Vitis vinifera VIT_04s0008g02460 – Plasma membrane ATPase [F6H3A8]

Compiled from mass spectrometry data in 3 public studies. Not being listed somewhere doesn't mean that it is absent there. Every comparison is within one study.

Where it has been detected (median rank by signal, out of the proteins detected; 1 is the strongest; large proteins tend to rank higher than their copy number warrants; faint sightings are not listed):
young leaf (Vitis vinifera with Grapevine red blotch virus)  rank 210 of 2400 (1 study)
young leaf  rank 230 of 2400 (1 study)
leaf (Vitis vinifera with Grapevine red blotch virus)  rank 280 of 3000 (1 study)
leaf  rank 360 of 2900 (1 study)
berry skin  rank 250 of 1000 (1 study)
leaf petiole  rank 780 of 3900 (1 study)
leaf petiole (Vitis vinifera with Grapevine red blotch virus)  rank 800 of 4000 (1 study)
berry skin (Vitis vinifera with Vitis labrusca)  rank 380 of 820 (1 study)
berry mesocarp  rank 720 of 1400 (1 study)
berry skin (Vitis vinifera with Vitis berlandieri with Vitis riparia)  rank 650 of 1000 (1 study)